TGGT1_216460, Transmembrane protein, Toxoplasma gondii

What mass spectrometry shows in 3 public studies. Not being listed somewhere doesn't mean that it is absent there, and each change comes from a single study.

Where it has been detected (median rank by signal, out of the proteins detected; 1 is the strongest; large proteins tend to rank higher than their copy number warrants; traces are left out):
tachyzoites — rank 2200 of 4800 (2 studies, 1700 to 2800)

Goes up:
Toxoplasma gondii tachyzoites (RH dKU80 background) complemented with TgPRO, grown in human fibroblasts and isolated; 1% oxygen vs 21% oxygen, in parasites with wild-type TgPRO: 1.3x (n=3)
Toxoplasma gondii tachyzoites (RH dKU80 background) complemented with TgPRO, grown in human fibroblasts and isolated; 1% oxygen vs 21% oxygen, in parasites with RNA-binding-deficient TgPRO mutant: 1.4x (n=3)

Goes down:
Toxoplasma gondii GT1 tachyzoites purified from infected human foreskin fibroblast cultures; iron depletion (deferoxamine) vs control: 3x (n=3)